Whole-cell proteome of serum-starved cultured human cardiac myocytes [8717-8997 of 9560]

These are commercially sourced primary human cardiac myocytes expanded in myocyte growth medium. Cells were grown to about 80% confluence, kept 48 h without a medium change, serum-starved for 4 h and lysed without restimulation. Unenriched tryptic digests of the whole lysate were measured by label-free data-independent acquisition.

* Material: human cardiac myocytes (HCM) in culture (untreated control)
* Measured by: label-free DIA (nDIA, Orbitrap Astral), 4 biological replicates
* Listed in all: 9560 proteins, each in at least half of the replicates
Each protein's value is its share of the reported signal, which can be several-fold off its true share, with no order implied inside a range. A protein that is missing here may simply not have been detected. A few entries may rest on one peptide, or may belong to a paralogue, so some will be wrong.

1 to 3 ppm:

| symbol | protein name |
| --- | --- |
| AADAC | Arylacetamide deacetylase |
| ABCC9 | ATP-binding cassette sub-family C member 9 |
| ABHD17A | Alpha/beta hydrolase domain-containing protein 17A |
| ABHD17C | Alpha/beta hydrolase domain-containing protein 17C |
| ABTB3 | Ankyrin repeat- and BTB/POZ domain-containing protein 3 |
| ACAN | Aggrecan core protein |
| ACBD7 | Acyl-CoA-binding domain-containing protein 7 |
| ADAMTS7 | A disintegrin and metalloproteinase with thrombospondin motifs 7 |
| ADGRL1 | Adhesion G protein-coupled receptor L1 |
| ADH7 | All-trans-retinol dehydrogenase [NAD(+)] ADH7 |
| AFF1 | AF4/FMR2 family member 1 |
| AGT | Angiotensinogen |
| ANAPC13 | Anaphase-promoting complex subunit 13 |
| ANGEL1 | Protein angel homolog 1 |
| ANKRD24 | Ankyrin repeat domain-containing protein 24 |
| ANKRD34A | Ankyrin repeat domain-containing protein 34A |
| ANKRD61 | Ankyrin repeat domain-containing protein 61 |
| AOC1 | Diamine oxidase [copper-containing] |
| APBA3 | Amyloid-beta A4 precursor protein-binding family A member 3 |
| ARHGEF25 | Rho guanine nucleotide exchange factor 25 |
| ARL13B | ADP-ribosylation factor-like protein 13B |
| ARMCX4 | Armadillo repeat-containing X-linked protein 4 |
| ARMCX6 | Protein ARMCX6 |
| ARSJ | Arylsulfatase J |
| ARV1 | Protein ARV1 |
| ASPHD1 | Aspartate beta-hydroxylase domain-containing protein 1 |
| ASXL1 | Polycomb group protein ASXL1 |
| ATXN7L1 | Ataxin-7-like protein 1 |
| BCAS4 | Breast carcinoma-amplified sequence 4 |
| BCLAF3 | BCLAF1 and THRAP3 family member 3 |
| BHMT | Betaine--homocysteine S-methyltransferase 1 |
| BMP1 | Bone morphogenetic protein 1 |
| BRI3 | Membrane protein BRI3 |
| BTN2A2 | Butyrophilin subfamily 2 member A2 |
| BUB1B | Mitotic checkpoint serine/threonine-protein kinase BUB1 beta |
| C1QTNF1 | Complement C1q tumor necrosis factor-related protein 1 |
| C2orf88 | Small membrane A-kinase anchor protein |
| CALCRL | Calcitonin gene-related peptide type 1 receptor |
| CCDC126 | Coiled-coil domain-containing protein 126 |
| CCDC82 | Coiled-coil domain-containing protein 82 |
| CCNI | Cyclin-I |
| CDK19 | Cyclin-dependent kinase 19 |
| CENPH | Centromere protein H |
| CENPK | Centromere protein K |
| CENPO | Centromere protein O |
| CENPP | Centromere protein P |
| CEP112 | Centrosomal protein of 112 kDa |
| CEP128 | Centrosomal protein of 128 kDa |
| CEP63 | Centrosomal protein of 63 kDa |
| CEP78 | Centrosomal protein of 78 kDa |
| CEP89 | Centrosomal protein of 89 kDa |
| CEP95 | Centrosomal protein of 95 kDa |
| CHSY3 | Chondroitin sulfate synthase 3 |
| CIBAR1 | CBY1-interacting BAR domain-containing protein 1 |
| CIITA | MHC class II transactivator |
| CLK4 | Dual specificity protein kinase CLK4 |
| CLOCK | Circadian locomoter output cycles protein kaput |
| CNTROB | Centrobin |
| COL8A2 | Collagen alpha-2(VIII) chain |
| CPEB1 | Cytoplasmic polyadenylation element-binding protein 1 |
| CPEB4 | Cytoplasmic polyadenylation element-binding protein 4 |
| CRLS1 | Cardiolipin synthase (CMP-forming) |
| CTDSP2 | Carboxy-terminal domain RNA polymerase II polypeptide A small phosphatase 2 |
| DAAM2 | Disheveled-associated activator of morphogenesis 2 |
| DAGLA | Diacylglycerol lipase-alpha |
| DCBLD1 | Discoidin, CUB and LCCL domain-containing protein 1 |
| DESI2 | Deubiquitinase DESI2 |
| DNAAF9 | Dynein axonemal assembly factor 9 |
| DTX2 | Probable E3 ubiquitin-protein ligase DTX2 |
| DUSP14 | Dual specificity protein phosphatase 14 |
| ECT2 | Protein ECT2 |
| EEF1AKMT4 | EEF1A lysine methyltransferase 4 |
| EEIG1 | Early estrogen-induced gene 1 protein |
| EIF4EBP2 | Eukaryotic translation initiation factor 4E-binding protein 2 |
| ELK1 | ETS domain-containing protein Elk-1 |
| EPB41L4B | Band 4.1-like protein 4B |
| EPHB3 | Ephrin type-B receptor 3 |
| ETV3 | ETS translocation variant 3 |
| ETV4 | ETS translocation variant 4 |
| EVC | EvC complex member EVC |
| F10 | Coagulation factor X |
| FAM13A | Protein FAM13A |
| FAM76A | Protein FAM76A |
| FBRS | Probable fibrosin-1 |
| FBXL16 | F-box/LRR-repeat protein 16 |
| FBXO2 | F-box only protein 2 |
| FKTN | Ribitol-5-phosphate transferase FKTN |
| FLVCR1 | Choline/ethanolamine transporter FLVCR1 |
| FMO4 | Dimethylaniline monooxygenase [N-oxide-forming] 4 |
| FOXJ2 | Forkhead box protein J2 |
| FOXO3 | Forkhead box protein O3 |
| FRMPD4 | FERM and PDZ domain-containing protein 4 |
| FRS2 | Fibroblast growth factor receptor substrate 2 |
| FST | Follistatin |
| GAREM1 | GRB2-associated and regulator of MAPK protein 1 |
| GARRE1 | Granule associated Rac and RHOG effector protein 1 |
| GAS1 | Growth arrest-specific protein 1 |
| GATAD1 | GATA zinc finger domain-containing protein 1 |
| GDPD1 | Lysophospholipase D GDPD1 |
| GGNBP2 | Gametogenetin-binding protein 2 |
| GMCL1 | Germ cell-less protein-like 1 |
| GPC3 | Glypican-3 |
| GRB14 | Growth factor receptor-bound protein 14 |
| GTF2A1L | TFIIA-alpha and beta-like factor |
| GXYLT2 | Glucoside xylosyltransferase 2 |
| HCK | Tyrosine-protein kinase HCK |
| HEXD | Hexosaminidase D |
| HLA-DMA | HLA class II histocompatibility antigen, DM alpha chain |
| HMGXB3 | HMG domain-containing protein 3 |
| HYAL2 | Hyaluronidase-2 |
| IFI44L | Interferon-induced protein 44-like |
| INKA2 | PAK4-inhibitor INKA2 |
| JADE2 | E3 ubiquitin-protein ligase Jade-2 |
| JAG1 | Protein jagged-1 |
| JOSD1 | Josephin-1 |
| KAT2B | Histone acetyltransferase KAT2B |
| KATNBL1 | KATNB1-like protein 1 |
| KCNJ8 | ATP-sensitive inward rectifier potassium channel 8 |
| KCTD17 | BTB/POZ domain-containing protein KCTD17 |
| KCTD20 | BTB/POZ domain-containing protein KCTD20 |
| KDM5B | Lysine-specific demethylase 5B |
| KIF22 | Kinesin-like protein KIF22 |
| KLHDC10 | Kelch domain-containing protein 10 |
| KLHDC3 | Kelch domain-containing protein 3 |
| KLHL20 | Kelch-like protein 20 |
| KLHL4 | Kelch-like protein 4 |
| KYNU | Kynureninase |
| LDHAL6A | L-lactate dehydrogenase A-like 6A |
| LIPG | Endothelial lipase |
| LTO1 | Protein LTO1 homolog |
| MARCHF7 | E3 ubiquitin-protein ligase MARCHF7 |
| MATN3 | Matrilin-3 |
| MBOAT1 | Membrane-bound glycerophospholipid O-acyltransferase 1 |
| METTL18 | Histidine protein methyltransferase 1 homolog |
| MFAP3 | Microfibril-associated glycoprotein 3 |
| MICA | MHC class I polypeptide-related sequence A |
| MIER2 | Mesoderm induction early response protein 2 |
| MLLT3 | Protein AF-9 |
| MOSPD3 | Motile sperm domain-containing protein 3 |
| MPLKIP | M-phase-specific PLK1-interacting protein |
| MPO | Myeloperoxidase |
| MPP7 | MAGUK p55 subfamily member 7 |
| MR1 | Major histocompatibility complex class I-related protein 1 |
| MRNIP | MRN complex-interacting protein |
| MT-ATP8 | ATP synthase F(0) complex subunit 8 |
| MTRF1 | Peptide chain release factor 1, mitochondrial |
| MUC1 | Mucin-1 |
| MX2 | Interferon-induced GTP-binding protein Mx2 |
| MXRA5 | Matrix-remodeling-associated protein 5 |
| N4BP2L2 | NEDD4-binding protein 2-like 2 |
| NATD1 | Protein NATD1 |
| NDUFC1 | NADH dehydrogenase [ubiquinone] 1 subunit C1, mitochondrial |
| NFAT5 | Nuclear factor of activated T-cells 5 |
| NLGN4Y | Neuroligin-4, Y-linked |
| NPAT | Protein NPAT |
| NR2F6 | Nuclear receptor subfamily 2 group F member 6 |
| ORAI3 | Protein orai-3 |
| PACC1 | Proton-activated chloride channel |
| PAGR1 | PAXIP1-associated glutamate-rich protein 1 |
| PARD3B | Partitioning defective 3 homolog B |
| PBX3 | Pre-B-cell leukemia transcription factor 3 |
| PCDHGB4 | Protocadherin gamma-B4 |
| PDE8B | High affinity cAMP-specific and IBMX-insensitive 3',5'-cyclic phosphodiesterase 8B |
| PDGFC | Platelet-derived growth factor C |
| PEX7 | Peroxisomal targeting signal 2 receptor |
| PHETA1 | Sesquipedalian-1 |
| PHLDB3 | Pleckstrin homology-like domain family B member 3 |
| PHLPP2 | PH domain leucine-rich repeat-containing protein phosphatase 2 |
| PIAS4 | E3 SUMO-protein ligase PIAS4 |
| PIGV | GPI alpha-1,6-mannosyltransferase 2 |
| PKNOX2 | Homeobox protein PKNOX2 |
| PLCL2 | Inactive phospholipase C-like protein 2 |
| PLEKHH2 | Pleckstrin homology domain-containing family H member 2 |
| PLEKHH3 | Pleckstrin homology domain-containing family H member 3 |
| PLEKHO1 | Pleckstrin homology domain-containing family O member 1 |
| PLXNA2 | Plexin-A2 |
| POLE2 | DNA polymerase epsilon subunit 2 |
| POLM | DNA-directed DNA/RNA polymerase mu |
| POLR1H | DNA-directed RNA polymerase I subunit RPA12 |
| PPP1R14C | Protein phosphatase 1 regulatory subunit 14C |
| PPP1R1B | Protein phosphatase 1 regulatory subunit 1B |
| PPP1R35 | Protein phosphatase 1 regulatory subunit 35 |
| PPP1R3G | Protein phosphatase 1 regulatory subunit 3G |
| PRR3 | Proline-rich protein 3 |
| PTGDS | Prostaglandin-H2 D-isomerase |
| PXYLP1 | 2-phosphoxylose phosphatase 1 |
| RAB40B | Ras-related protein Rab-40B |
| RAC3 | Ras-related C3 botulinum toxin substrate 3 |
| RAVER2 | Ribonucleoprotein PTB-binding 2 |
| RBM43 | RNA-binding protein 43 |
| RCBTB2 | RCC1 and BTB domain-containing protein 2 |
| RHOJ | Rho-related GTP-binding protein RhoJ |
| RHOQ | Rho-related GTP-binding protein RhoQ |
| RLIM | E3 ubiquitin-protein ligase RLIM |
| RNF130 | E3 ubiquitin-protein ligase RNF130 |
| RNF19A | E3 ubiquitin-protein ligase RNF19A |
| RNFT1 | E3 ubiquitin-protein ligase RNFT1 |
| RNPEPL1 | Aminopeptidase RNPEPL1 |
| ROR2 | Tyrosine-protein kinase transmembrane receptor ROR2 |
| RPL39L | Ribosomal protein eL39-like 2 |
| RPS6KA6 | Ribosomal protein S6 kinase alpha-6 |
| RTL5 | Retrotransposon Gag-like protein 5 |
| RXYLT1 | Ribitol-5-phosphate xylosyltransferase 1 |
| SAP30L | Histone deacetylase complex subunit SAP30L |
| SAT2 | Thialysine N-epsilon-acetyltransferase |
| SCN2A | Sodium channel protein type 2 subunit alpha |
| SEC16B | Protein transport protein Sec16B |
| SHPRH | E3 ubiquitin-protein ligase SHPRH |
| SHQ1 | Protein SHQ1 homolog |
| SIMC1 | SUMO-interacting motif-containing protein 1 |
| SLC10A7 | Sodium/bile acid cotransporter 7 |
| SLC18B1 | MFS-type transporter SLC18B1 |
| SLC2A8 | Solute carrier family 2, facilitated glucose transporter member 8 |
| SLC35E2B | Solute carrier family 35 member E2B |
| SLC37A2 | Glucose-6-phosphate exchanger SLC37A2 |
| SLC39A3 | Zinc transporter ZIP3 |
| SLC43A1 | Large neutral amino acids transporter small subunit 3 |
| SLC7A14 | Solute carrier family 7 member 14 |
| SLC9A9 | Sodium/hydrogen exchanger 9 |
| SMPD2 | Sphingomyelin phosphodiesterase 2 |
| SNRK | SNF-related serine/threonine-protein kinase |
| SPATA13 | Spermatogenesis-associated protein 13 |
| SPOP | Speckle-type POZ protein |
| SPTB | Spectrin beta chain, erythrocytic |
| SSX2IP | Afadin- and alpha-actinin-binding protein |
| STARD4 | StAR-related lipid transfer protein 4 |
| SULT1A3/SULT1A4 | Sulfotransferase 1A3 |
| TAB3 | TGF-beta-activated kinase 1 and MAP3K7-binding protein 3 |
| TAF13 | Transcription initiation factor TFIID subunit 13 |
| TAMALIN | Protein TAMALIN |
| TASP1 | Threonine aspartase 1 |
| TBC1D8 | TBC1 domain family member 8 |
| TBXA2R | Thromboxane A2 receptor |
| TCIM | Transcriptional and immune response regulator |
| TDRKH | Tudor and KH domain-containing protein |
| TEF | Thyrotroph embryonic factor |
| TEK | Angiopoietin-1 receptor |
| TENT4A | Terminal nucleotidyltransferase 4A |
| TIAM1 | Rho guanine nucleotide exchange factor TIAM1 |
| TIMM17A | Mitochondrial import inner membrane translocase subunit Tim17-A |
| TLE4 | Transducin-like enhancer protein 4 |
| TMCC2 | Transmembrane and coiled-coil domains protein 2 |
| TMEM120B | Transmembrane protein 120B |
| TMEM147 | BOS complex subunit TMEM147 |
| TMEM18 | Transmembrane protein 18 |
| TMEM184B | Transmembrane protein 184B |
| TMEM242 | Transmembrane protein 242 |
| TMEM267 | Transmembrane protein 267 |
| TMTC4 | Protein O-mannosyl-transferase TMTC4 |
| TOB2 | Protein Tob2 |
| TOPBP1 | DNA topoisomerase 2-binding protein 1 |
| TOPORS | E3 ubiquitin-protein ligase Topors |
| TP53INP1 | Tumor protein p53-inducible nuclear protein 1 |
| TPK1 | Thiamine pyrophosphokinase 1 |
| TPRA1 | Transmembrane protein adipocyte-associated 1 |
| TRDMT1 | tRNA (cytosine(38)-C(5))-methyltransferase |
| TRIM34 | E3 ubiquitin-protein ligase TRIM34 |
| TSC22D3 | TSC22 domain family protein 3 |
| TTC31 | Tetratricopeptide repeat protein 31 |
| TWIST2 | Twist-related protein 2 |
| TYSND1 | Peroxisomal leader peptide-processing protease |
| UBXN2A | UBX domain-containing protein 2A |
| UBXN2B | UBX domain-containing protein 2B |
| UQCC4 | Ubiquinol-cytochrome c reductase complex assembly factor 4 |
| VCAM1 | Vascular cell adhesion protein 1 |
| WBP1L | WW domain binding protein 1-like |
| WNT5B | Protein Wnt-5b |
| WSB2 | WD repeat and SOCS box-containing protein 2 |
| YIPF2 | Protein YIPF2 |
| ZBTB43 | Zinc finger and BTB domain-containing protein 43 |
| ZBTB47 | Zinc finger and BTB domain-containing protein 47 |
| ZCCHC14 | Zinc finger CCHC domain-containing protein 14 |
| ZFAND5 | AN1-type zinc finger protein 5 |
| ZNF131 | Zinc finger protein 131 |
| ZNF277 | Zinc finger protein 277 |
| ZNF385A | Zinc finger protein 385A |
| ZNF417 | Zinc finger protein 417 |
| ZNF423 | Zinc finger protein 423 |
| ZNF511 | Zinc finger protein 511 |
| ZNF8 | Zinc finger protein 8 |
| ZNF865 | Zinc finger protein 865 |